== Protein content of extracellular vesicles released by human PC-3 prostate cancer cells (1 to 333 of 667) ==

PC-3 is a human prostate adenocarcinoma cell line. Here the parental cells were grown in ordinary medium containing serum that had been depleted of vesicles by ultracentrifugation. Extracellular vesicles were collected from the conditioned medium by filtration, concentration and size-exclusion chromatography. A high-salt wash and ultracentrifugation then removed loosely bound proteins before the vesicles were lysed for proteomics.

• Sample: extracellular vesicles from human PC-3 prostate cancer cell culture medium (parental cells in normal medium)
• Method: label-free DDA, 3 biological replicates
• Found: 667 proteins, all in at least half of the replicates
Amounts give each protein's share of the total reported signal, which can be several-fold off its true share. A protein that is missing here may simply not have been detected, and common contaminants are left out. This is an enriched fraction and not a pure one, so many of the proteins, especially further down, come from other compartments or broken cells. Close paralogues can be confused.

Rank	Gene name	Description	Share (ppm)	Annotated in
1	UBA52/RPS27A/UBB/…	Ubiquitin-ribosomal protein eL40 fusion protein	75000	cytoplasm and nucleus
2	ANXA2/ANXA2P2	Annexin A2	43000	secreted and extracellular space
3	HSPA8	Heat shock cognate 71 kDa protein	29000	cytoplasm and melanosome
4	ITGB1	Integrin beta-1	28000	cell membrane and cell projection
5	PTX3	Pentraxin-related protein PTX3	24000	secreted
6	PTGFRN	Prostaglandin F2 receptor negative regulator	19000	endoplasmic reticulum and Golgi
7	ANPEP	Aminopeptidase N	19000	cell membrane
8	ACTB	Actin, cytoplasmic 1	18000	cytoplasm and cytoskeleton
9	ATP1A1	Sodium/potassium-transporting ATPase subunit alpha-1	18000	cell membrane and basolateral cell membrane
10	ENO1	Alpha-enolase	16000	cytoplasm and cell membrane
11	SDCBP	Syntenin-1	16000	cell junction and focal adhesion
12	TNC	Tenascin	15000	secreted and extracellular space
13	FN1	Fibronectin	15000	secreted and extracellular space
14	COL6A3	Collagen alpha-3(VI) chain	15000	secreted and extracellular space
15	SLC3A2	Amino acid transporter heavy chain SLC3A2	13000	apical cell membrane and cell membrane
16	ITGA3	Integrin alpha-3	13000	cell membrane and cell projection
17	YWHAZ	14-3-3 protein zeta/delta	12000	cytoplasm and melanosome
18	LDHA	L-lactate dehydrogenase A chain	12000	cytoplasm
19	HSPG2	Basement membrane-specific heparan sulfate proteoglycan core protein	11000	secreted and extracellular space
20	CD9	CD9 antigen	11000	cell membrane and membrane
21	PDCD6IP	Programmed cell death 6-interacting protein	11000	cytoplasm and cytosol
22	BSG	Basigin	11000	melanosome and cell membrane
23	EPHA2	Ephrin type-A receptor 2	10000	cell membrane and cell projection
24	ANXA11	Annexin A11	9800	cytoplasm and melanosome
25	TFRC	Transferrin receptor protein 1	9700	cell membrane and melanosome
26	ITGA2	Integrin alpha-2	9500	membrane
27	ANXA5	Annexin A5	9100	
28	SLC1A5	Neutral amino acid transporter B(0)	9000	cell membrane and melanosome
29	HSP90AA1	Heat shock protein HSP 90-alpha	9000	nucleus and cytoplasm
30	MYOF	Myoferlin	8800	cell membrane and nucleus
31	GNB1	Guanine nucleotide-binding protein G(I)/G(S)/G(T) subunit beta-1	8400	
32	SLC16A1	Monocarboxylate transporter 1	7800	cell membrane and basolateral cell membrane
33	VCL	Vinculin	7300	cell membrane and cell junction
34	ANXA7	Annexin A7	7300	
35	ANXA6	Annexin A6	7100	cytoplasm and melanosome
36	AGRN	Agrin	6900	secreted and extracellular space
37	GAPDH	Glyceraldehyde-3-phosphate dehydrogenase	6800	cytoplasm and cytosol
38	ALDOA	Fructose-bisphosphate aldolase A	6800	cytoplasm and myofibril
39	IGSF8	Immunoglobulin superfamily member 8	6800	cell membrane
40	MFGE8	Lactadherin	6700	membrane and secreted
41	COL6A1	Collagen alpha-1(VI) chain	6300	secreted and extracellular space
42	CD63	CD63 antigen	6200	cell membrane and lysosome
43	CDCP1	CUB domain-containing protein 1	6100	cell membrane and secreted
44	MSN	Moesin	5800	cell membrane and cytoplasm
45	SLC16A3	Monocarboxylate transporter 4	5700	cell membrane and basolateral cell membrane
46	HSPA1B/HSPA1A	Heat shock 70 kDa protein 1B	5400	cytoplasm and cytoskeleton
47	TSPAN3	Tetraspanin-3	5400	membrane
48	HLA-A	HLA class I histocompatibility antigen, A alpha chain	5000	cell membrane and endoplasmic reticulum
49	ITGA6	Integrin alpha-6	4400	cell membrane
50	PKM	Pyruvate kinase PKM	4100	cytoplasm and nucleus
51	SLC7A5	Large neutral amino acids transporter small subunit 1	4000	apical cell membrane and cell membrane
52	ATP1B1	Sodium/potassium-transporting ATPase subunit beta-1	4000	cell membrane and apical cell membrane
53	GNAI2	Guanine nucleotide-binding protein G(i) subunit alpha-2	3800	cytoplasm and cytoskeleton
54	MPZL1	Myelin protein zero-like protein 1	3700	membrane
55	ARF1/ARF3	ADP-ribosylation factor 1	3700	Golgi and synapse
56	GPRC5C	G-protein coupled receptor family C group 5 member C	3600	cell membrane and cytoplasmic vesicle membrane
57	CPNE3	Copine-3	3400	nucleus and cytoplasm
58	EHD1	EH domain-containing protein 1	3100	recycling endosome membrane and early endosome membrane
59	EGFR	Epidermal growth factor receptor	3100	cell membrane and endoplasmic reticulum
60	SYNE2	Nesprin-2	3100	nucleus and sarcoplasmic reticulum membrane
61	TSPAN4	Tetraspanin-4	3100	cell membrane
62	PGK1	Phosphoglycerate kinase 1	3000	cytoplasm and cytosol
63	EEF1A1P5/EEF1A1	Putative elongation factor 1-alpha-like 3	2900	cytoplasm
64	HSP90AB1	Heat shock protein HSP 90-beta	2900	cytoplasm and melanosome
65	PLP2	Proteolipid protein 2	2900	membrane
66	ANXA1	Annexin A1	2800	nucleus and cytoplasm
67	YWHAE	14-3-3 protein epsilon	2800	nucleus and cytoplasm
68	TTYH3	Protein tweety homolog 3	2700	cell membrane
69	LAMA5	Laminin subunit alpha-5	2700	secreted and extracellular space
70	VCAN	Versican core protein	2600	secreted and extracellular space
71	APMAP	Adipocyte plasma membrane-associated protein	2600	membrane
72	SCAMP3	Secretory carrier-associated membrane protein 3	2600	membrane
73	TPI1	Triosephosphate isomerase	2600	cytoplasm
74	SLC2A1	Solute carrier family 2, facilitated glucose transporter member 1	2600	cell membrane and melanosome
75	RAB7A	Ras-related protein Rab-7a	2500	cytoplasmic vesicle and phagosome membrane
76	MUC5B	Mucin-5B	2500	secreted
77	RAB1A	Ras-related protein Rab-1A	2500	Golgi and endoplasmic reticulum
78	SLC29A1	Equilibrative nucleoside transporter 1	2500	basolateral cell membrane and apical cell membrane
79	PRDX1	Peroxiredoxin-1	2400	cytoplasm and melanosome
80	RAC1/RAC3	Ras-related C3 botulinum toxin substrate 1	2400	cell membrane and melanosome
81	RAN	GTP-binding nuclear protein Ran	2400	nucleus and cytoplasm
82	CLTC	Clathrin heavy chain 1	2300	cytoplasmic vesicle membrane and membrane
83	IST1	IST1 homolog	2300	cytoplasmic vesicle and cytoplasm
84	CD151	CD151 antigen	2200	cell membrane
85	GSN	Gelsolin	2200	cytoplasm and cytoskeleton
86	RAB11A	Ras-related protein Rab-11A	2200	cell membrane and endosome membrane
87	NRP1	Neuropilin-1	2100	secreted and mitochondrion
88	RAP1B/RAP1BL	Ras-related protein Rap-1b	2100	cell membrane and cytoplasm
89	H2BC13/H2BC14/H2BC15/…	Histone H2B type 1-L	2100	nucleus and chromosome
90	SLC38A2	Sodium-coupled neutral amino acid symporter 2	2100	cell membrane
91	ATP1B3	Sodium/potassium-transporting ATPase subunit beta-3	2100	apical cell membrane and basolateral cell membrane
92	TUBA1B	Tubulin alpha-1B chain	2000	cytoplasm and cytoskeleton
93	SFN	14-3-3 protein sigma	2000	cytoplasm and nucleus
94	TSG101	Tumor susceptibility gene 101 protein	2000	cytoplasm and early endosome membrane
95	ANXA4	Annexin A4	1900	zymogen granule membrane
96	TINAGL1	Tubulointerstitial nephritis antigen-like	1900	secreted
97	CLDN3	Claudin-3	1800	cell junction and tight junction
98	S100A6	Protein S100-A6	1800	nucleus and cytoplasm
99	CTNNB1	Catenin beta-1	1700	cytoplasm and nucleus
100	LAMB1	Laminin subunit beta-1	1700	secreted and extracellular space
101	TUBB/TUBB2B/TUBB2A	Tubulin beta chain	1700	cytoplasm and cytoskeleton
102	NID1	Nidogen-1	1700	secreted and extracellular space
103	ICAM1	Intercellular adhesion molecule 1	1700	membrane
104	FTH1	Ferritin heavy chain	1700	cytoplasm and lysosome
105	TNIP1	TNFAIP3-interacting protein 1	1700	cytoplasm and nucleus
106	FLOT1	Flotillin-1	1600	cell membrane and endosome
107	PDCD6	Programmed cell death protein 6	1600	endoplasmic reticulum and cytoplasmic vesicle
108	VTI1B	Vesicle transport through interaction with t-SNAREs homolog 1B	1600	early endosome membrane and late endosome membrane
109	CD44	CD44 antigen	1600	cell membrane and cell projection
110	RALA	Ras-related protein Ral-A	1600	cell membrane and cleavage furrow
111	VCP	Transitional endoplasmic reticulum ATPase	1600	cytoplasm and cytosol
112	PPIA	Peptidyl-prolyl cis-trans isomerase A	1600	cytoplasm and secreted
113	HGS	Hepatocyte growth factor-regulated tyrosine kinase substrate	1600	cytoplasm and early endosome membrane
114	RAB6A	Ras-related protein Rab-6A	1600	Golgi and cytoplasmic vesicle
115	PTTG1IP	Pituitary tumor-transforming gene 1 protein-interacting protein	1600	membrane and cytoplasm
116	SDC4	Syndecan-4	1600	membrane and secreted
117	YWHAQ	14-3-3 protein theta	1500	cytoplasm
118	H3C15/H3-4/H3-3A/…	Histone H3.2	1500	nucleus and chromosome
119	YWHAB	14-3-3 protein beta/alpha	1500	cytoplasm and melanosome
120	LMAN1	Protein ERGIC-53	1500	endoplasmic reticulum and Golgi
121	EZR	Ezrin	1500	apical cell membrane and cell projection
122	CTSD	Cathepsin D	1500	lysosome and melanosome
123	LAMP1	Lysosome-associated membrane glycoprotein 1	1400	lysosome and endosome membrane
124	NME2/NME2P1	Nucleoside diphosphate kinase B	1400	cytoplasm and cell projection
125	F11R	Junctional adhesion molecule A	1400	cell junction and tight junction
126	TMED9	Transmembrane emp24 domain-containing protein 9	1300	endoplasmic reticulum and Golgi
127	RAB14	Ras-related protein Rab-14	1300	recycling endosome and early endosome membrane
128	CD47	Leukocyte surface antigen CD47	1300	cell membrane
129	LAMC1	Laminin subunit gamma-1	1300	secreted and extracellular space
130	NCSTN	Nicastrin	1300	membrane and cytoplasmic vesicle membrane
131	COL12A1	Collagen alpha-1(XII) chain	1300	secreted and extracellular space
132	GNAS	Guanine nucleotide-binding protein G(s) subunit alpha isoforms XLas	1300	cell membrane and apical cell membrane
133	NPC1	NPC intracellular cholesterol transporter 1	1300	late endosome membrane and lysosome
134	TMED10	Transmembrane emp24 domain-containing protein 10	1200	endoplasmic reticulum and Golgi
135	FLOT2	Flotillin-2	1200	cell membrane and membrane
136	SRI	Sorcin	1200	cytoplasm and sarcoplasmic reticulum membrane
137	ITGB4	Integrin beta-4	1200	cell membrane and cell junction
138	TPBG	Trophoblast glycoprotein	1200	cell membrane
139	EEF2	Elongation factor 2	1200	cytoplasm and nucleus
140	EHD4	EH domain-containing protein 4	1200	early endosome membrane and recycling endosome membrane
141	KPNB1	Importin subunit beta-1	1200	cytoplasm and nucleus
142	GOLGA7	Golgin subfamily A member 7	1100	Golgi
143	PGAM1	Phosphoglycerate mutase 1	1100	
144	DIP2B	Disco-interacting protein 2 homolog B	1100	cell projection and dendrite
145	PSMD2	26S proteasome non-ATPase regulatory subunit 2	1100	
146	FASN	Fatty acid synthase	1100	cytoplasm and melanosome
147	PRDX6	Peroxiredoxin-6	1100	cytoplasm and lysosome
148	PLTP	Phospholipid transfer protein	1100	secreted and nucleus
149	YWHAG	14-3-3 protein gamma	1100	cytoplasm and cytosol
150	HLA-C	HLA class I histocompatibility antigen, C alpha chain	1100	cell membrane and endoplasmic reticulum
151	H4C1	Histone H4	1000	nucleus and chromosome
152	HSPA5	Endoplasmic reticulum chaperone BiP	1000	endoplasmic reticulum and melanosome
153	CDC42	Cell division control protein 42 homolog	1000	cell membrane and cytoplasm
154	COL6A2	Collagen alpha-2(VI) chain	1000	secreted and extracellular space
155	RAB5B	Ras-related protein Rab-5B	1000	cell membrane and early endosome membrane
156	SYNGR2	Synaptogyrin-2	1000	cytoplasmic vesicle membrane and cytoplasmic vesicle
157	SCARB1	Scavenger receptor class B member 1	980	cell membrane and membrane
158	GNA11	Guanine nucleotide-binding protein subunit alpha-11	970	cell membrane and cytoplasm
159	GNB2	Guanine nucleotide-binding protein G(I)/G(S)/G(T) subunit beta-2	970	cytoplasm and perinuclear region
160	LDHB	L-lactate dehydrogenase B chain	960	cytoplasm and mitochondrion
161	CPNE8	Copine-8	960	
162	ADAM10	Disintegrin and metalloproteinase domain-containing protein 10	960	cell membrane and Golgi
163	BROX	BRO1 domain-containing protein BROX	940	nucleus
164	SLC44A2	Choline transporter-like protein 2	930	cell membrane and mitochondrion
165	SERINC1	Serine incorporator 1	930	endoplasmic reticulum
166	SQSTM1	Sequestosome-1	910	cytoplasmic vesicle and autophagosome
167	STOM	Stomatin	900	cell membrane and cytoplasm
168	DCBLD2	Discoidin, CUB and LCCL domain-containing protein 2	890	membrane
169	FAM3C	Protein FAM3C	890	secreted and cytoplasmic vesicle
170	BNIP3	BCL2/adenovirus E1B 19 kDa protein-interacting protein 3	880	mitochondrion
171	ATP2B1	Plasma membrane calcium-transporting ATPase 1	880	cell membrane and basolateral cell membrane
172	PXDN	Peroxidasin homolog	880	secreted and extracellular space
173	CCT8	T-complex protein 1 subunit theta	870	cytoplasm and cytoskeleton
174	CSE1L	Exportin-2	870	cytoplasm and nucleus
175	SLC39A14	Metal cation symporter ZIP14	870	cell membrane and apical cell membrane
176	CPNE1	Copine-1	870	nucleus and cytoplasm
177	GJA1	Gap junction alpha-1 protein	860	cell membrane and cell junction
178	FUT8	Alpha-(1,6)-fucosyltransferase	850	Golgi
179	CALM3/CALM2/CALM1	Calmodulin-3	850	cytoplasm and cytoskeleton
180	HAPLN1	Hyaluronan and proteoglycan link protein 1	840	secreted and extracellular space
181	CAV1	Caveolin-1	840	Golgi and cell membrane
182	RAB10	Ras-related protein Rab-10	830	cytoplasmic vesicle membrane and Golgi
183	CFL1	Cofilin-1	820	nucleus and cytoplasm
184	ACAN	Aggrecan core protein	810	secreted and extracellular space
185	RAP2B	Ras-related protein Rap-2b	810	recycling endosome membrane
186	RAB21	Ras-related protein Rab-21	810	endoplasmic reticulum and Golgi
187	CHMP2A	Charged multivesicular body protein 2a	790	late endosome membrane and nucleus
188	STX4	Syntaxin-4	780	cell membrane and cell projection
189	MUC2	Mucin-2	760	secreted
190	STX7	Syntaxin-7	750	early endosome membrane
191	APLP2	Amyloid beta precursor like protein 2	740	cell membrane and nucleus
192	TSPAN6	Tetraspanin-6	730	membrane
193	VAMP3/VAMP2	Vesicle-associated membrane protein 3	730	early endosome membrane and recycling endosome membrane
194	SLC7A1	High affinity cationic amino acid transporter 1	720	cell membrane
195	SLC39A1	Zinc transporter ZIP1	720	cell membrane and endoplasmic reticulum
196	ITGA5	Integrin alpha-5	710	cell membrane and cell junction
197	ADAM9	Disintegrin and metalloproteinase domain-containing protein 9	710	cell membrane and secreted
198	PLEC	Plectin	700	cytoplasm and cytoskeleton
199	PSEN1	Presenilin-1	700	endoplasmic reticulum and Golgi
200	CLIC1	Chloride intracellular channel protein 1	680	nucleus and cytoplasm
201	HSP90B1	Endoplasmin	680	endoplasmic reticulum and sarcoplasmic reticulum lumen
202	JUP	Junction plakoglobin	680	cell junction and adherens junction
203	GPRC5A	Retinoic acid-induced protein 3	670	cell membrane and cytoplasmic vesicle membrane
204	TAGLN2	Transgelin-2	670	
205	ADGRE5	Adhesion G protein-coupled receptor E5	660	cell membrane and secreted
206	SLC12A2	Solute carrier family 12 member 2	640	basolateral cell membrane
207	NDRG1	Protein NDRG1	620	cytoplasm and cytosol
208	GPI	Glucose-6-phosphate isomerase	620	cytoplasm and secreted
209	ITGAV	Integrin alpha-V	620	cell membrane and cell junction
210	ERGIC3	Endoplasmic reticulum-Golgi intermediate compartment protein 3	610	endoplasmic reticulum and Golgi
211	TOLLIP	Toll-interacting protein	610	cytoplasm and endosome
212	TFG	Protein TFG	610	endoplasmic reticulum
213	GALNT2	Polypeptide N-acetylgalactosaminyltransferase 2	600	Golgi and secreted
214	LGALS3BP	Galectin-3-binding protein	600	secreted and extracellular space
215	ALCAM	CD166 antigen	590	cell membrane and cell projection
216	PI4K2A	Phosphatidylinositol 4-kinase type 2-alpha	590	Golgi and membrane raft
217	TACSTD2	Tumor-associated calcium signal transducer 2	590	membrane
218	SLC35F2	Solute carrier family 35 member F2	580	membrane
219	FABP5	Fatty acid-binding protein 5	580	cytoplasm and nucleus
220	VANGL1	Vang-like protein 1	580	cell membrane
221	MMP14	Matrix metalloproteinase-14	580	cell membrane and melanosome
222	ANXA3	Annexin A3	570	
223	GNG12	Guanine nucleotide-binding protein G(I)/G(S)/G(O) subunit gamma-12	570	cell membrane
224	SLCO4A1	Solute carrier organic anion transporter family member 4A1	560	cell membrane
225	PRNP	Major prion protein	550	cell membrane and Golgi
226	RDX	Radixin	550	cell membrane and cytoplasm
227	ACTN4	Alpha-actinin-4	550	nucleus and cytoplasm
228	TMEM106B	Transmembrane protein 106B	540	late endosome membrane and lysosome
229	RHOA/RHOC	Transforming protein RhoA	530	cell membrane and cytoplasm
230	TXN	Thioredoxin	530	nucleus and cytoplasm
231	RRAS	Ras-related protein R-Ras	530	cell membrane
232	PDIA3	Protein disulfide-isomerase A3	520	endoplasmic reticulum and melanosome
233	UBE2N	Ubiquitin-conjugating enzyme E2 N	510	nucleus and cytoplasm
234	H2AC14/H2AC12/H2AJ/…	Histone H2A type 1-J	510	nucleus and chromosome
235	TM9SF2	Transmembrane 9 superfamily member 2	510	endosome membrane and Golgi
236	TMED2	Transmembrane emp24 domain-containing protein 2	500	cytoplasmic vesicle membrane and cytoplasmic vesicle
237	RRAS2	Ras-related protein R-Ras2	500	cell membrane and Golgi
238	GDI2	Rab GDP dissociation inhibitor beta	490	cytoplasm and membrane
239	TMEM59	Transmembrane protein 59	480	late endosome membrane and lysosome
240	DNAJA1	DnaJ homolog subfamily A member 1	470	membrane and cytoplasm
241	CMTM6	CKLF-like MARVEL transmembrane domain-containing protein 6	470	cell membrane and early endosome membrane
242	DLG1	Disks large homolog 1	470	cell membrane and basolateral cell membrane
243	TNFRSF10B	Tumor necrosis factor receptor superfamily member 10B	470	membrane
244	GNAI3	Guanine nucleotide-binding protein G(i) subunit alpha-3	470	cytoplasm and cell membrane
245	TMEM9	Proton-transporting V-type ATPase complex assembly regulator TMEM9	460	lysosome and late endosome membrane
246	VAMP8	Vesicle-associated membrane protein 8	460	lysosome and early endosome membrane
247	BASP1	Brain acid soluble protein 1	460	cell membrane and cell projection
248	PLOD1	Procollagen-lysine,2-oxoglutarate 5-dioxygenase 1	460	rough endoplasmic reticulum membrane
249	STX12	Syntaxin-12	460	endosome membrane and Golgi
250	CCT5	T-complex protein 1 subunit epsilon	460	cytoplasm and cytoskeleton
251	SLC43A3	Equilibrative nucleobase transporter 1	450	basolateral cell membrane
252	EIF4A1/EIF4A2	Eukaryotic initiation factor 4A-I	450	cytoplasm and perinuclear region
253	RAB35	Ras-related protein Rab-35	450	cell membrane and membrane
254	GRB2	Growth factor receptor-bound protein 2	450	nucleus and cytoplasm
255	HLA-B	HLA class I histocompatibility antigen, B alpha chain	440	cell membrane and endoplasmic reticulum
256	CCT3	T-complex protein 1 subunit gamma	440	cytoplasm
257	CTNND1	Catenin delta-1	440	cell junction and adherens junction
258	PFN1	Profilin-1	440	cytoplasm and cytoskeleton
259	MYH9	Myosin-9	430	cytoplasm and cytoskeleton
260	CLDND1	Claudin domain-containing protein 1	430	cell junction and tight junction
261	SLC38A1	Sodium-coupled neutral amino acid symporter 1	430	cell membrane
262	PYGB	Glycogen phosphorylase, brain form	420	
263	LAPTM4A	Lysosomal-associated transmembrane protein 4A	420	endomembrane system
264	CCT4	T-complex protein 1 subunit delta	420	cytoplasm and melanosome
265	CCT6A	T-complex protein 1 subunit zeta	410	cytoplasm
266	CCT2	T-complex protein 1 subunit beta	410	cytoplasm
267	EFNB1	Ephrin-B1	410	cell membrane and membrane raft
268	S100A11	Protein S100-A11	400	cytoplasm and nucleus
269	UBA1	Ubiquitin-like modifier-activating enzyme 1	400	cytoplasm and mitochondrion
270	SLC5A3	Sodium/myo-inositol cotransporter	400	apical cell membrane and basolateral cell membrane
271	UBE2V1	Ubiquitin-conjugating enzyme E2 variant 1	390	nucleus
272	SLIT2	Slit homolog 2 protein	390	secreted
273	SLC20A1	Sodium-dependent phosphate transporter 1	380	cell membrane
274	CHMP4B	Charged multivesicular body protein 4b	380	cytoplasm and cytosol
275	LMAN2	Vesicular integral-membrane protein VIP36	380	endoplasmic reticulum and Golgi
276	HSPB1	Heat shock protein beta-1	380	cytoplasm and nucleus
277	SNAP23	Synaptosomal-associated protein 23	380	cell membrane and synapse
278	TCP1	T-complex protein 1 subunit alpha	380	cytoplasm and cytosol
279	MARCKS	Myristoylated alanine-rich C-kinase substrate	370	cell membrane and cytoplasm
280	B2M	Beta-2-microglobulin	370	secreted and cell surface
281	PSMA7/PSMA8	Proteasome subunit alpha type-7	370	cytoplasm and nucleus
282	C3	Complement C3	370	secreted and cell surface
283	PEBP1	Phosphatidylethanolamine-binding protein 1	370	cytoplasm
284	SEC24C	Protein transport protein Sec24C	360	cytoplasmic vesicle and copii-coated vesicle membrane
285	PPP2R1A	Serine/threonine-protein phosphatase 2A 65 kDa regulatory subunit A alpha isoform	360	cytoplasm and nucleus
286	ITGB3	Integrin beta-3	360	cell membrane and cell projection
287	VPS37B	Vacuolar protein sorting-associated protein 37B	360	late endosome membrane
288	TOM1L1	TOM1-like protein 1	360	Golgi and endosome membrane
289	CLDN11	Claudin-11	360	cell junction and tight junction
290	KCNMA1	Calcium-activated potassium channel subunit alpha-1	350	cell membrane
291	GANAB	Neutral alpha-glucosidase AB	350	endoplasmic reticulum and Golgi
292	RAB5A	Ras-related protein Rab-5A	350	cell membrane and early endosome membrane
293	NRAS/KRAS	GTPase NRas	350	cell membrane and Golgi
294	RAB1B/RAB1C	Ras-related protein Rab-1B	350	cytoplasm and membrane
295	MYADM	Myeloid-associated differentiation marker	340	membrane
296	ALDH1A3	Retinaldehyde dehydrogenase 3	340	cytoplasm
297	SLC35B2	Adenosine 3'-phospho 5'-phosphosulfate transporter 1	330	Golgi
298	PRDX2	Peroxiredoxin-2	330	cytoplasm
299	LCP1	Plastin-2	330	cytoplasm and cytoskeleton
300	ZDHHC20	Palmitoyltransferase ZDHHC20	330	Golgi and cell membrane
301	DSP	Desmoplakin	330	cell junction and desmosome
302	ARRDC1	Arrestin domain-containing protein 1	320	cell membrane
303	SLC49A4	Solute carrier family 49 member 4	320	lysosome
304	SFT2D2	Vesicle transport protein SFT2B	320	membrane
305	LRP10	Low-density lipoprotein receptor-related protein 10	320	membrane and coated pit
306	MFSD1	Lysosomal dipeptide transporter MFSD1	320	lysosome
307	PLAU	Urokinase-type plasminogen activator	300	secreted
308	RAB2A	Ras-related protein Rab-2A	300	endoplasmic reticulum and melanosome
309	YIPF3	Protein YIPF3	300	cell membrane and cytoplasm
310	S100A10	Protein S100-A10	300	
311	SDC1	Syndecan-1	300	membrane and secreted
312	GJC1	Gap junction gamma-1 protein	300	cell membrane and cell junction
313	SCARB2	Lysosome membrane protein 2	300	lysosome
314	FIS1	Mitochondrial fission 1 protein	300	mitochondrion and peroxisome
315	RNF149	E3 ubiquitin-protein ligase RNF149	300	membrane
316	MAP1LC3B2/MAP1LC3B/MAP1LC3A	Microtubule-associated protein 1 light chain 3 beta 2	300	cytoplasmic vesicle and autophagosome membrane
317	PRKAR1A	cAMP-dependent protein kinase type I-alpha regulatory subunit	290	cell membrane
318	YKT6	Synaptobrevin homolog YKT6	290	cytoplasm and cytosol
319	PEF1	Peflin	290	cytoplasm and endoplasmic reticulum
320	SH3BGRL3	SH3 domain-binding glutamic acid-rich-like protein 3	290	cytoplasm and cytosol
321	RHOG	Rho-related GTP-binding protein RhoG	290	cell membrane
322	ANTXR2	Anthrax toxin receptor 2	290	cell membrane and endoplasmic reticulum
323	STX10	Syntaxin-10	280	Golgi
324	VAMP7	Vesicle-associated membrane protein 7	280	cytoplasmic vesicle and secretory vesicle membrane
325	NPEPPS	Puromycin-sensitive aminopeptidase	280	cytoplasm and cytosol
326	CDH11	Cadherin-11	270	cell membrane
327	PVR	Poliovirus receptor	270	cell membrane and secreted
328	ATP6V1B2	V-type proton ATPase subunit B, brain isoform	270	apical cell membrane and melanosome
329	AHNAK	Neuroblast differentiation-associated protein AHNAK	270	nucleus
330	STAM	Signal transducing adapter molecule 1	270	cytoplasm and early endosome membrane
331	SLC44A1	Choline transporter-like protein 1	270	cell membrane and mitochondrion
332	ITM2C	Integral membrane protein 2C	260	lysosome and cell membrane
333	CD81	CD81 antigen	260	cell membrane and basolateral cell membrane

The list carries the hallmarks of small extracellular vesicles: the tetraspanins CD9 and CD63, syntenin-1, ALIX (PDCD6IP), many integrin chains and several annexins. Glycolytic enzymes such as alpha-enolase, lactate dehydrogenase A, GAPDH and aldolase A rank high, alongside the lactate transporters MCT1 and MCT4. Matrix proteins such as tenascin, fibronectin, collagen VI and perlecan also rank high; these may sit on the vesicle surface as a corona rather than inside the vesicles. Values are each protein's share of the total normalized weighted spectral counts, not absolute amounts.